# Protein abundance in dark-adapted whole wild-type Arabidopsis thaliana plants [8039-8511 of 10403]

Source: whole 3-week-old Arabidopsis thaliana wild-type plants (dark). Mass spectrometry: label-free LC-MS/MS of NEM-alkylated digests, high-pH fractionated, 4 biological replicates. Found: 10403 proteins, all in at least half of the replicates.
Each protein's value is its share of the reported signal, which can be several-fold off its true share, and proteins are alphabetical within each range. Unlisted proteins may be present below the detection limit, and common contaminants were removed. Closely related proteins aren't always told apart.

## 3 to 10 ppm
- ABA4 (Protein ABA DEFICIENT 4, chloroplastic)
- ABC1 (Protein ABC transporter 1, mitochondrial)
- ABCG22 (ABC transporter G family member 22)
- ABCG32 (ABC transporter G family member 32)
- ADF1 (Actin depolymerizing factor 1)
- ADS3 (Palmitoyl-monogalactosyldiacylglycerol delta-7 desaturase, chloroplastic)
- AFB3 (Protein AUXIN SIGNALING F-BOX 3)
- AHA6 (ATPase 6, plasma membrane-type)
- ALKBH1A (DNA N(6)-methyladenine demethylase ALKBH1A)
- AOP1 (Probable 2-oxoglutarate-dependent dioxygenase AOP1)
- AP5M (AP-5 complex subunit mu)
- APG8A (Autophagy-related protein)
- APRF1 (Protein ANTHESIS POMOTING FACTOR 1)
- ARID4 (AT-rich interactive domain-containing protein 4)
- ARK2 (Kinesin-like protein)
- ARL8D (ADP-ribosylation factor-like protein 8d)
- ASHR2 (Histone-lysine N-methyltransferase ASHR2)
- ASK3 (Shaggy-related protein kinase gamma)
- At1g03740 (F21B7.34)
- At1g05205 (At1g05205)
- At1g05960 (ARM repeat superfamily protein)
- At1g06620 (1-aminocyclopropane-1-carboxylate oxidase homolog 1)
- At1g12010 (1-aminocyclopropane-1-carboxylate oxidase 3)
- At1g12244 (Polynucleotidyl transferase, ribonuclease H-like superfamily protein)
- At1g12380 (DUF659 domain-containing protein)
- At1g13340 (Regulator of Vps4 activity in the MVB pathway protein)
- At1g16260 (Wall-associated receptor kinase-like)
- At1g17940 (At1g17940)
- At1g18270 (Ketose-bisphosphate aldolase class-II family protein)
- At1g23750 (F5O8.30 protein)
- At1g26170 (ARM repeat superfamily protein)
- At1g27050 (Uncharacterized protein At1g27050)
- At1g29020 (Calcium-binding EF-hand family protein)
- At1g30130 (AT1G30130 protein)
- At1g33290 (P-loop containing nucleoside triphosphate hydrolases superfamily protein)
- At1g34750 (Probable protein phosphatase 2C 10)
- At1g36990 (C-jun-amino-terminal kinase-interacting protein)
- At1g43140 (Putative cullin-like protein 1)
- At1g45110 (At1g45110)
- At1g47310 (At1g47310)
- At1g52540 (Protein kinase superfamily protein)
- At1g60590 (Pectin lyase-like superfamily protein)
- At1g60730 (Probable aldo-keto reductase 5)
- At1g63430 (Probable LRR receptor-like serine/threonine-protein kinase At1g63430)
- At1g66090 (Disease resistance protein (TIR-NBS class))
- AT1G66180 (Eukaryotic aspartyl protease family protein)
- At1g72340 (eIF-2B GDP-GTP exchange factor subunit alpha)
- AT1G73200 (Testis-expressed sequence 2-like protein (DUF2404))
- At1g73930 (AT1G73930 protein)
- At1g74530 (Transmembrane protein)
- At1g75190 (Nucleolin-like)
- At1g76660 (Hydroxyproline-rich glycoprotein family protein)
- At1g78800 (Alpha-1,3/1,6-mannosyltransferase ALG2)
- AT1G79510 (T8K14.7 protein)
- At1g80640 (Probable receptor-like protein kinase At1g80640)
- At2g02880/T17M13.5 (Mucin-like protein)
- At2g03480 (Probable methyltransferase PMT5)
- At2g04940 (Phospholipid scramblase)
- At2g13440 (Glucose-inhibited division family A protein)
- At2g15220 (At2g15220/F15A23.4)
- At2g26200 (S-adenosyl-L-methionine-dependent methyltransferases superfamily protein)
- At2g27420 (Cysteine proteinase)
- At2g27720 (60S acidic ribosomal protein family)
- At2g30720 (At2g30720)
- At2g37470 (Histone H2B.4)
- At2g38680 (5'-nucleotidase)
- At2g40980 (Protein kinase superfamily protein)
- At2g44820 (Axoneme-associated protein MST101(2) protein)
- At2g45720 (ARM repeat superfamily protein)
- At2g46560 (Transducin family protein / WD-40 repeat family protein)
- At3g04490 (Exportin-4 protein)
- At3g07570 (Cytochrome b561 and DOMON domain-containing protein At3g07570)
- At3g15800 (glucan endo-1,3-beta-D-glucosidase)
- At3g20280 (RING/FYVE/PHD zinc finger superfamily protein)
- AT3G24180 (Non-lysosomal glucosylceramidase)
- At3g24820 (At3g24820)
- At3g27550 (RNA-binding CRS1 / YhbY (CRM) domain protein)
- At3g28670 (Oxidoreductase, zinc-binding dehydrogenase family protein)
- At3g28760 (3-dehydroquinate synthase)
- At3g45620 (Transducin/WD40 repeat-like superfamily protein)
- AT3G47670 (Plant invertase/pectin methylesterase inhibitor superfamily protein)
- At3g51050 (FG-GAP repeat-containing protein)
- At3g51090 (Coiled-coil 90B-like protein (DUF1640))
- AT3G52250 (Duplicated homeodomain-like superfamily protein)
- AT3G52610 (GATA zinc finger protein)
- At3g57780 (Nucleolar-like protein)
- At3g58530 (F-box protein At3g58530)
- At3g60410 (AT3G60410 protein)
- At3g60480 (StAR lipid transfer-like protein)
- At4g00750 (Probable methyltransferase PMT15)
- At4g01410 (At4g01410)
- At4g02360 (T14P8.17)
- At4g18253 (Receptor Serine/Threonine kinase-like protein)
- At4g20460 (Probable UDP-arabinose 4-epimerase 3)
- At4g22740 (AT4g22740/T12H17_130)
- At4g26310 (Elongation factor P (EF-P) family protein)
- At4g28820 (HIT-type Zinc finger family protein)
- At4g29530 (Thiamine phosphate phosphatase-like protein)
- At4g31115 (DUF1997 family protein, putative (DUF1997))
- At4g33080 (AGC (cAMP-dependent, cGMP-dependent and protein kinase C) kinase family protein)
- At4g33490 (Eukaryotic aspartyl protease family protein)
- At4g33780 (ATP phosphoribosyltransferase regulatory subunit)
- At4g34220 (Receptor protein kinase-like protein At4g34220)
- At4g37560 (Acetamidase/Formamidase family protein)
- At4g38020 (At4g38020)
- At4g40042 (Signal peptidase complex subunit 1)
- At5g01210 (AT5g01210/F7J8_190)
- At5g01950 (Leucine-rich repeat protein kinase family protein)
- At5g01970 (Heat-inducible transcription repressor)
- At5g08320 (At5g08320)
- At5g09450 (Pentatricopeptide repeat-containing protein At5g09450, mitochondrial)
- At5g10830 (At5g10830)
- At5g11010 (Polynucleotide 5'-hydroxyl-kinase NOL9)
- At5g11580 (AT5g11580/F15N18_170)
- At5g12100 (Pentatricopeptide repeat-containing protein At5g12100, mitochondrial)
- At5g13590 (Protein kinase domain-containing protein)
- At5g14105 (At5g14105)
- At5g15690 (Zinc ion binding protein)
- At5g15870 (endo-1,3(4)-beta-glucanase)
- At5g18460 (At5g18460)
- At5g19240 (Uncharacterized GPI-anchored protein At5g19240)
- AT5G19540 (Thermosome subunit gamma)
- At5g19850 (Alpha/beta-Hydrolases superfamily protein)
- At5g23390 (AT5g23390/T32G24_2)
- At5g24340 (3'-5' exonuclease domain-containing protein)
- At5g24450 (Transcription factor IIIC, subunit 5)
- At5g24760 (Alcohol dehydrogenase-like 6)
- At5g26610 (At5g26610)
- At5g28220 (ER membrane protein complex subunit 2)
- At5g32590 (Myosin heavy chain-like protein)
- At5g47940 (40S ribosomal protein S27)
- AT5G49530 (SIN-like family protein)
- ATBBE24 (FAD-binding Berberine family protein)
- ATFDB2 (F-box protein (DUF295))
- ATJ11 (Chaperone protein dnaJ 11, chloroplastic)
- ATJ16 (Chaperone protein dnaJ 16)
- AUG3 (HAUS augmin-like complex subunit)
- AXL (AXR1-like protein)
- A_IG005I10.16 (Receptor-like kinase)
- A_IG005I10.3 (Double-stranded RNA-binding domain (DsRBD)-containing protein)
- BET9 (Bromodomain and extraterminal domain protein 9)
- BGLU16 (Beta-glucosidase 16)
- BGLU8 (Beta glucosidase 8)
- BIM1 (Basic helix-loop-helix (BHLH) DNA-binding superfamily protein)
- BLH2 (BEL1-like homeodomain protein 2)
- BLH4 (BEL1-like homeodomain protein 4)
- BRN2 (RNA-binding (RRM/RBD/RNP motifs) family protein)
- BZR1 (Protein BRASSINAZOLE-RESISTANT 1)
- CABIN1 (Tetratricopeptide repeat (TPR)-like superfamily protein)
- CAF1-10 (Probable CCR4-associated factor 1 homolog 10)
- CAMTA5 (Calmodulin-binding transcription activator 5)
- CAN1 (Staphylococcal-like nuclease CAN1)
- CAP-D2 (Condensin-1 complex subunit CAP-D2)
- CCR4C (DNAse I-like superfamily protein)
- CCS1 (Cytochrome c biogenesis protein CCS1, chloroplastic)
- CCZ1A (Vacuolar fusion protein CCZ1 homolog A)
- CDS1 (Phosphatidate cytidylyltransferase 1)
- CESA6 (Cellulose synthase A catalytic subunit 6 [UDP-forming])
- CGL1 (Alpha-1,3-mannosyl-glycoprotein 2-beta-N-acetylglucosaminyltransferase)
- CIB3 (Basic helix-loop-helix (BHLH) DNA-binding superfamily protein)
- CKL13 (Casein kinase 1-like protein 13)
- CML18 (Probable calcium-binding protein CML18)
- CML41 (Probable calcium-binding protein CML41)
- COBL8 (COBRA-like protein 8)
- COPT6 (Copper transporter 6)
- CPK8 (Calcium-dependent protein kinase 8)
- CRK3 (Cysteine-rich receptor-like protein kinase 3)
- CRPK1 (Cold-responsive protein kinase 1)
- CRY2 (Cryptochrome-2)
- CSI3 (Protein CELLULOSE SYNTHASE INTERACTIVE 3)
- CSLB4 (Cellulose synthase-like protein B4)
- CSLG3 (Cellulose synthase-like protein G3)
- CSN6B (COP9 signalosome complex subunit 6b)
- CTU2 (Cytoplasmic tRNA 2-thiolation protein 2)
- CXIP4 (CAX-interacting protein 4)
- CYP40 (Peptidyl-prolyl cis-trans isomerase CYP40)
- CYP71A12 (Cytochrome P450 71A12)
- CYP71B15 (Bifunctional dihydrocamalexate synthase/camalexin synthase)
- CYP71B20 (Cytochrome P450 71B20)
- CYP71B3 (Cytochrome P450 71B3)
- D27 (Beta-carotene isomerase D27-like protein)
- DCL3 (Dicer-like 3)
- DCP2 (mRNA-decapping enzyme subunit 2)
- DTX40 (Protein DETOXIFICATION 40)
- DWF5 (Ergosterol biosynthesis ERG4/ERG24 family)
- DYW1 (Pentatricopeptide repeat-containing protein DWY1, chloroplastic)
- EDA39 (Calmodulin-binding family protein)
- EDA7 (AT3g56990/F24I3_70)
- EFR (LRR receptor-like serine/threonine-protein kinase EFR)
- EMB2421 (FAD/NAD(P)-binding oxidoreductase family protein)
- EMB976 (Tetratricopeptide repeat (TPR)-like superfamily protein)
- EREX (PX domain-containing protein EREX)
- EXO70B2 (Exocyst complex component EXO70B2)
- F11F8_28 (Alpha/beta-Hydrolases superfamily protein)
- F26O13.200 (Disease resistance protein (TIR-NBS-LRR class) family)
- F27B13.190 (Ypt/Rab-GAP domain of gyp1p superfamily protein)
- F6H11.40 (Protein arginine N-methyltransferase 2)
- FAH2 (Dihydroceramide fatty acyl 2-hydroxylase FAH2)
- FC1 (Ferrochelatase-1, chloroplastic/mitochondrial)
- FGT1 (Protein FORGETTER 1)
- FHA2 (FHA domain-containing protein FHA2)
- FNR2 (Ferredoxin--NADP reductase, chloroplastic)
- FOX5 (Berberine bridge enzyme-like 7)
- FRS11 (Protein FAR1-RELATED SEQUENCE 11)
- FTA (Protein farnesyltransferase/geranylgeranyltransferase type-1 subunit alpha)
- FTSH7 (ATP-dependent zinc metalloprotease FTSH 7, chloroplastic)
- FTSHI3 (Probable inactive ATP-dependent zinc metalloprotease FTSHI 3, chloroplastic)
- GAE1 (UDP-glucuronate 4-epimerase 1)
- GBF2 (G-box-binding factor 2)
- GH3.17 (Indole-3-acetic acid-amido synthetase GH3.17)
- GPAT9 (Glycerol-3-phosphate acyltransferase 9)
- GRH1 (GRR1-like protein 1)
- GSTU10 (Glutathione S-transferase U10)
- HCF152 (Pentatricopeptide repeat-containing protein At3g09650, chloroplastic)
- HMGB9 (High mobility group B protein 9)
- HNL (Alpha-hydroxynitrile lyase)
- HR4 (RPW8-like protein 4)
- HSFA1A (Heat stress transcription factor A-1a)
- HSP70-4 (Heat shock 70 kDa protein 4)
- HUA2 (Tudor/PWWP/MBT domain-containing protein)
- HVA22C (HVA22-like protein c)
- HY2 (Phytochromobilin:ferredoxin oxidoreductase, chloroplastic)
- IAR1 (ZIP metal ion transporter family)
- ILA (ILITYHIA)
- IQM2 (IQ domain-containing protein IQM2)
- JMJ21 (Lysine-specific demethylase JMJ21)
- KCS4 (3-ketoacyl-CoA synthase 4)
- KIN14M (Kinesin-like protein KIN-14M)
- KIN7C (Kinesin-like protein KIN-7C, mitochondrial)
- KIN7E (Kinesin-like protein KIN-7E)
- KIP (Protein KINKY POLLEN)
- KMS1 (Vacuole membrane protein KMS1)
- KNAT5 (Homeobox protein knotted-1-like 5)
- KU70 (ATP-dependent DNA helicase 2 subunit KU70)
- LACS2 (Long chain acyl-CoA synthetase 2)
- LACS3 (Long chain acyl-CoA synthetase 3)
- LIP1P (Lipoyl synthase, chloroplastic)
- LSM1B (Sm-like protein LSM1B)
- LYK4 (LysM domain receptor-like kinase 4)
- MAGL12 (Alpha/beta-Hydrolases superfamily protein)
- MAP65-7 (65-kDa microtubule-associated protein 7)
- MBP1 (Myrosinase-binding protein 1)
- MDC12.6 (S-adenosyl-L-methionine-dependent methyltransferases superfamily protein)
- MED25 (Mediator of RNA polymerase II transcription subunit 25)
- MEE18 (Maternal effect embryo arrest 18)
- MEMB12 (Membrin-12)
- MFC16.21 (Subtilase family protein)
- MFDX1 (Adrenodoxin-like protein 1, mitochondrial)
- MLS (Malate synthase)
- MQB2.27 (DNA-directed RNA polymerase III subunit RPC9)
- MRA19.13 (AAA-type ATPase family protein)
- MSG15.11 (TraB family protein)
- MUD12.7 (Disease resistance protein (TIR-NBS-LRR class) family)
- MUD21.5 (Ran-binding protein in the microtubule-organising centre protein)
- MVA3.30 (ADP-ribosyl cyclase/cyclic ADP-ribose hydrolase)
- MWD22.12 (AT5G51180 protein)
- MWD22.9 (Gb|AAD46013.1)
- NARA5 (AT4g27600/T29A15_90)
- ND3 (NADH-ubiquinone oxidoreductase chain 3)
- NDA1 (Internal alternative NAD(P)H-ubiquinone oxidoreductase A1, mitochondrial)
- ndhD (NAD(P)H-quinone oxidoreductase chain 4, chloroplastic)
- NIT3 (Nitrilase 3)
- NPC2 (Non-specific phospholipase C2)
- NPF2.10 (Protein NRT1/ PTR FAMILY 2.10)
- NSP4 (Thiohydroximate-O-sulfate sulfur/sulfate-lyase (nitrile-forming) NSP4)
- NUDT6 (Nudix hydrolase 6)
- OMA1 (Mitochondrial metalloendopeptidase OMA1)
- PAP18 (Purple acid phosphatase 18)
- PBL17 (Probable serine/threonine-protein kinase PBL17)
- PDI13 (Protein disulfide-isomerase 5-like protein (DUF1692))
- PDLP3 (Plasmodesmata-located protein 3)
- PDLP7 (Plasmodesmata-located protein 7)
- PDPK1 (3-phosphoinositide-dependent protein kinase 1)
- PELPK1 (Protein PELPK1)
- PER69 (Peroxidase 69)
- PHT4;4 (Ascorbate transporter, chloroplastic)
- PIC30 (At2g39210/T16B24.15)
- PLA2-ALPHA (Phospholipase A2-alpha)
- PME17 (Probable pectinesterase/pectinesterase inhibitor 17)
- PME41 (Probable pectinesterase/pectinesterase inhibitor 41)
- PME64 (Probable pectinesterase/pectinesterase inhibitor 64)
- PME8 (Probable pectinesterase 8)
- POLA2 (DNA polymerase alpha subunit B)
- PP2A5 (Serine/threonine-protein phosphatase PP2A-5 catalytic subunit)
- PPCS1 (Phosphopantothenate--cysteine ligase 1)
- PRMT12 (Probable protein arginine N-methyltransferase 1.2)
- PRMT6 (Protein arginine methyltransferase 6)
- PRN2 (RmlC-like cupins superfamily protein)
- PSF2 (DNA replication complex GINS protein PSF2)
- PYL2 (Abscisic acid receptor PYL2)
- QKY (Protein QUIRKY)
- RABE1A (Ras-related protein RABE1a)
- RABH1E (Ras-related protein RABH1e)
- RBL20 (Rhomboid-like protein 20)
- RBL9 (RHOMBOID-like protein 9, chloroplastic)
- RGLG2 (E3 ubiquitin-protein ligase RGLG2)
- RGXT2 (UDP-D-xylose:L-fucose alpha-1,3-D-xylosyltransferase)
- RLK7 (Receptor-like protein kinase 7)
- RLT2 (Homeobox-DDT domain protein RLT2)
- RNAligase (tRNA ligase 1)
- RNE (Ribonuclease E/G-like protein, chloroplastic)
- RNS1 (Ribonuclease 1)
- RPL31A (Large ribosomal subunit protein eL31z)
- RPL37B (Large ribosomal subunit protein eL37y)
- RRP4 (Exosome complex component RRP4 homolog)
- SAP6 (Zinc finger A20 and AN1 domain-containing stress-associated protein 6)
- SAT2 (Serine acetyltransferase 2)
- SDN3 (Small RNA degrading nuclease 3)
- SEC31B (Protein transport protein SEC31 homolog B)
- SEN1 (Rhodanese/Cell cycle control phosphatase superfamily protein)
- SIP2 (Small and basic intrinsic protein 21)
- SLK1 (Probable transcriptional regulator SLK1)
- SPL14 (Squamosa promoter-binding-like protein 14)
- STY8 (Serine/threonine-protein kinase STY8)
- SUC2 (Sucrose transport protein SUC2)
- SUF4 (Protein SUPPRESSOR OF FRI 4)
- SURF1 (Surfeit locus protein 1)
- SWEET12 (Bidirectional sugar transporter SWEET12)
- T21B14.22 (Calcium load-activated calcium channel)
- T5P19_280 (Cytochrome P450, family 94, subfamily D, polypeptide 2)
- TAF5 (Transcription initiation factor TFIID subunit 5)
- TCP23 (Transcription factor TCP23)
- TCP9 (Transcription factor TCP9)
- TFB1-1 (General transcription and DNA repair factor IIH subunit TFB1-1)
- TFIIA-S (Transcription initiation factor IIA subunit 2)
- TOC120 (Translocase of chloroplast 120, chloroplastic)
- TOP1B (DNA topoisomerase 1 beta)
- TOPP8 (Serine/threonine-protein phosphatase)
- TOR1L4 (TORTIFOLIA1-like protein 4)
- TPK1 (Thiamine pyrophosphokinase)
- TPS1 (Alpha,alpha-trehalose-phosphate synthase [UDP-forming] 1)
- TPS17 (Terpenoid synthase 17)
- TPS9 (Probable alpha,alpha-trehalose-phosphate synthase [UDP-forming] 9)
- TRE1 (Trehalase)
- TRO (Protein TRAUCO)
- TSO2 (Ribonucleoside-diphosphate reductase small chain C)
- U11/U12-65K (RNA-binding (RRM/RBD/RNP motifs) family protein)
- UBC16 (Probable ubiquitin-conjugating enzyme E2 16)
- UGE4 (UDP-glucose 4-epimerase 4)
- UGT74E2 (UDP-glycosyltransferase 74E2)
- UGT75B1 (Glycosyltransferase)
- UGT76C1 (UDP-glycosyltransferase 76C1)
- UGT92A1 (UDP-glycosyltransferase 92A1)
- VHA-d2 (V-type proton ATPase subunit d2)
- VPS36 (Vacuolar protein sorting-associated protein 36)
- VTE6 (Protein VTE6, chloroplastic)
- WAKL21 (Wall-associated receptor kinase-like 21)
- XBAT33 (E3 ubiquitin-protein ligase XBAT33)
- XBAT35 (Putative E3 ubiquitin-protein ligase XBAT35)
- XPD (General transcription and DNA repair factor IIH helicase subunit XPD)
- YLS2 (Calcium-dependent phosphotriesterase superfamily protein)
- YSL5 (Probable metal-nicotianamine transporter YSL5)
- ZHD10 (Zinc-finger homeodomain protein 10)

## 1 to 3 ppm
- 3BETAHSD/D1 (3beta-hydroxysteroid-dehydrogenase/decarboxylase isoform 1)
- AAE13 (Malonate--CoA ligase)
- ABCG39 (ABC transporter G family member 39)
- ABCI20 (Non-intrinsic ABC protein 9)
- ADF4 (Actin-depolymerizing factor 4)
- AOX4 (Ubiquinol oxidase 4, chloroplastic/chromoplastic)
- APUM23 (Pumilio homolog 23)
- AT1G06240 (Uncharacterized protein At1g06240)
- At1g11440 (At1g11440)
- At1g18250 (Thaumatin-like protein)
- At1g19170 (Pectin lyase-like superfamily protein)
- At1g19260 (TTF-type zinc finger protein with HAT dimerization domain-containing protein)
- At1g23220 (Dynein light chain)
- At1g28570 (GDSL esterase/lipase At1g28570)
- At1g29730 (Leucine-rich repeat transmembrane protein kinase)
- At1g29840 (Alpha/beta-Hydrolases superfamily protein)
- At1g54290 (Protein translation factor SUI1 homolog 2)
- At1g62600 (Flavin-containing monooxygenase FMO GS-OX-like 4)
- At1g64050 (Protein kinase domain-containing protein)
- At1g67690 (Probable thimet oligopeptidase)
- At1g71790 (F-actin-capping protein subunit beta)
- At1g80630 (At1g80630)
- At2g02170 (Remorin family protein)
- At2g02780 (Leucine-rich repeat protein kinase family protein)
- At2g16660 (Major facilitator superfamily protein)
- At2g20010 (Gls protein (DUF810))
- At2g25910 (3'-5' exonuclease domain-containing protein / K homology domain-containing protein / KH domain-containing protein)
- At2g26100 (Hexosyltransferase)
- At2g29060 (GRAS family transcription factor)
- At2g40800 (Import inner membrane translocase subunit)
- At3g07690 (Glycerol-3-phosphate dehydrogenase [NAD(+)] At3g07690, cytosolic)
- At3g09100 (mRNA guanylyltransferase)
- AT3G22980 (Ribosomal protein S5/Elongation factor G/III/V family protein)
- AT3G49000 (DNA-directed RNA polymerase III subunit RPC3)
- AT3G53390 (Transducin/WD40 repeat-like superfamily protein)
- AT3G60300 (RING finger family protein)
- At4g00755 (F-box protein At4g00755)
- At4g30100 (P-loop containing nucleoside triphosphate hydrolases superfamily protein)
- At4g33590 (Transmembrane protein)
- At4g39670 (ACD11 homolog protein)
- At5g02890 (At5g02890)
- At5g18850 (At5g18850)
- At5g20655 (24 kDa vacuolar protein-like)
- At5g35735 (Cytochrome b561 and DOMON domain-containing protein At5g35735)
- At5g39980 (Pentatricopeptide repeat-containing protein At5g39980, chloroplastic)
- At5g44680 (DNA glycosylase superfamily protein)
- At5g50180 (At5g50180)
- At5g66490 (Uncharacterized protein At5g66490)
- ATHB-15 (Homeobox-leucine zipper family protein / lipid-binding START domain-containing protein)
- BLJ (C2H2-like zinc finger protein)
- CAND7 (Protein CANDIDATE G-PROTEIN COUPLED RECEPTOR 7)
- CCA1 (Protein CCA1)
- CHR27 (Helicase-like transcription factor CHR27)
- CKL3 (Casein kinase 1-like protein 3)
- COX19-1 (Cytochrome c oxidase 19-1)
- CPL2 (protein-serine/threonine phosphatase)
- CRK5 (CDPK-related kinase 5)
- DL4515C (Kinase like protein)
- DL4720W (At4g17370)
- DLO1 (Protein DMR6-LIKE OXYGENASE 1)
- ERECTA (LRR receptor-like serine/threonine-protein kinase ERECTA)
- F5K20_250 (Aldehyde oxidase GLOX)
- FHY3 (Protein FAR-RED ELONGATED HYPOCOTYL 3)
- GLCAK2 (Probable glucuronokinase 2)
- GLE1 (mRNA export factor GLE1)
- GLIP5 (GDSL esterase/lipase 5)
- GPC1 (Glycerophosphocholine acyltransferase 1)
- HOP3 (Hsp70-Hsp90 organizing protein 3)
- HUB1 (E3 ubiquitin-protein ligase BRE1-like 1)
- HVA22K (HVA22-like protein k)
- ICP55 (Intermediate cleaving peptidase 55, mitochondrial)
- IP5P3 (Type IV inositol polyphosphate 5-phosphatase 3)
- IQD16 (Protein IQ-DOMAIN 16)
- IRX14 (Beta-1,4-xylosyltransferase IRX14)
- KCS12 (3-ketoacyl-CoA synthase 12)
- KTF1 (Kow domain-containing transcription factor 1)
- LBR-2 (Lipid-binding serum glycoprotein family protein)
- M4I22.200 (AT4g27390/M4I22_200)
- MAIL1 (Protein MAIN-LIKE 1)
- MAP2A (Methionine aminopeptidase 2A)
- MBK23.6 (ADP-ribosyl cyclase/cyclic ADP-ribose hydrolase)
- MGH3 (Histone H3-like 2)
- NPC4 (Non-specific phospholipase C4)
- NQR (ARP protein (REF))
- OFUT9 (O-fucosyltransferase 9)
- PDLP2 (Plasmodesmata-located protein 2)
- PEARLI (Phospholipase-like protein (PEARLI 4) family protein)
- PHOX1 (Protein PHOX1)
- PICBP (Calmodulin binding protein PICBP)
- PLDGAMMA1 (Phospholipase D gamma 1)
- PRA1A3 (PRA1 family protein A3)
- PRS3 (Ribose-phosphate pyrophosphokinase 3, chloroplastic)
- PSY1R (Tyrosine-sulfated glycopeptide receptor 1)
- PVA31 (Vesicle-associated protein 3-1)
- RABA1F (Ras-related protein RABA1f)
- RABE1C (Ras-related protein RABE1c)
- RAN4 (GTP-binding nuclear protein Ran-4)
- RGTA1 (Geranylgeranyl transferase type-2 subunit alpha 1)
- RGTB1 (Geranylgeranyl transferase type-2 subunit beta 1)
- RING1A (RING 1A)
- RUS2 (Protein root UVB sensitive 2, chloroplastic)
- SEC23A (Protein transport protein SEC23 A)
- SMU1 (Suppressor of mec-8 and unc-52 protein homolog 1)
- SPI (BEACH-DOMAIN HOMOLOG A1)
- SPX1 (SPX domain-containing protein 1)
- SUVR2 (SET-domain containing protein lysine methyltransferase family protein)
- TAO1 (ADP-ribosyl cyclase/cyclic ADP-ribose hydrolase)
- THIM (Hydroxyethylthiazole kinase)
- TOPP4 (Serine/threonine-protein phosphatase PP1 isozyme 4)
- TPR16 (Heat shock protein DnaJ with tetratricopeptide repeat-containing protein)
- TPS11 (Probable alpha,alpha-trehalose-phosphate synthase [UDP-forming] 11)
- TRB2 (Telomere repeat-binding factor 2)
- UKL3 (Uridine kinase)
- VHA-a1 (V-type proton ATPase subunit a1)
- VIII-2 (Myosin-2)
- VIL2 (VIN3-like protein 2)
- VPS45 (Vacuolar protein sorting-associated protein 45 homolog)
- WDR55 (WD repeat-containing protein 55)
- WOX3 (WUSCHEL-related homeobox 3)
- YIP4B (Protein YIP4b)